**lpp Major outer membrane lipoprotein Lpp, Vibrio cholerae [Q9KNA6]**

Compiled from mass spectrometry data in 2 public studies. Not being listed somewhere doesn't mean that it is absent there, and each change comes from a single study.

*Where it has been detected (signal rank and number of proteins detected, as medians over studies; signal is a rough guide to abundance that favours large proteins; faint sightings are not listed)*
cultured cells; no. 400 of 2200 (1 study)

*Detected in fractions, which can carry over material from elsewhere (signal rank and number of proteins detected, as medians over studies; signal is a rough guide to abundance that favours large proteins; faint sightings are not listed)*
cultured cells, membranes; no. 210 of 1700 (1 study)

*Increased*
rpoN knockout vs wild type, in Vibrio cholerae cells: 2-fold (n=4)
luxO knockout vs wild type, in Vibrio cholerae cells: 1.5-fold (n=4)

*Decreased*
luxO and hapR double knockout vs luxO knockout, in Vibrio cholerae cells: 1.5-fold (n=4)